Plasmodium falciparum LAP, Leucine aminopeptidase

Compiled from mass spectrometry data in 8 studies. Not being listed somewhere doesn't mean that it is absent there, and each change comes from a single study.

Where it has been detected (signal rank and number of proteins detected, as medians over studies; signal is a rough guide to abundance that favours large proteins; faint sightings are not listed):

- asexual blood stage (Plasmodium falciparum with Homo sapiens): rank 100 of 5900 (1 study)
- stage V gametocytes: rank 71 of 2300 (1 study)
- cultured cells: rank 110 of 3500 (3 studies, 86 to 130)
- ookinetes: rank 98 of 1400 (1 study)
- gametocytes: rank 390 of 3300 (2 studies, 88 to 690)

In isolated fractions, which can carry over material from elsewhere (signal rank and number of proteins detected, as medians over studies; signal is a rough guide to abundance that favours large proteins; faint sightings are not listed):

- gametocytes, 35-45% sucrose fraction: rank 340 of 1700 (1 study)
- gametocytes, 45-60% sucrose fraction: rank 390 of 1700 (1 study)
- gametocytes, 25-35% sucrose fraction: rank 420 of 1600 (1 study)

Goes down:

- DPL deletion vs wild type, day 6, in Plasmodium falciparum IGP2 gametocytes in cultured human red blood cells: 1.6-fold (n=4)
- DPL deletion vs wild type, day 9, in Plasmodium falciparum IGP2 gametocytes in cultured human red blood cells: 1.6-fold (n=4)